MOSPD2, Uncharacterized protein in Gallus gallus

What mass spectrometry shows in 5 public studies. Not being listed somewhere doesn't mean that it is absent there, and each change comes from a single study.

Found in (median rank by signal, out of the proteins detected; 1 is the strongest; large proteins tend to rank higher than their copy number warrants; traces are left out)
- embryonic fibroblasts; rank 1100 of 2300 (1 study)
- DT40 cells; rank 2500 of 5100 (2 studies, 2500 to 2600)
- brain; rank 3200 of 6300 (1 study)
- chondrogenic micromass culture; rank 3400 of 5900 (1 study)

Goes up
- chondrogenic micromass cultures from chicken embryonic limb bud chondroprogenitor cells; day 15 vs day 1 of chondrogenic culture: 2.2× (n=3)
- chondrogenic micromass cultures from chicken embryonic limb bud chondroprogenitor cells; day 6 vs day 1 of chondrogenic culture: 1.6× (n=3)